ADP ribosylation factor 5 (ARF5), Canis lupus [E2RDJ2]

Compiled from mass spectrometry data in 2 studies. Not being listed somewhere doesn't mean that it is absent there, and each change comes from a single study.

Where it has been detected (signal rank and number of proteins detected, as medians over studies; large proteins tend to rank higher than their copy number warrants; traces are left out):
endothelial colony-forming cells — no. 490 of 7200 (1 study)

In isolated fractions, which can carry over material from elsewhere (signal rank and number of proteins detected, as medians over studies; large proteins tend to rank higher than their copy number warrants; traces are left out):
distal colon, mucus — no. 200 of 3600 (1 study)
proximal colon, mucus — no. 220 of 3200 (1 study)
jejunum, mucus — no. 270 of 3500 (1 study)
cecum, mucus — no. 250 of 2700 (1 study)
ileum, mucus — no. 280 of 3100 (1 study)
duodenum, mucus — no. 310 of 3300 (1 study)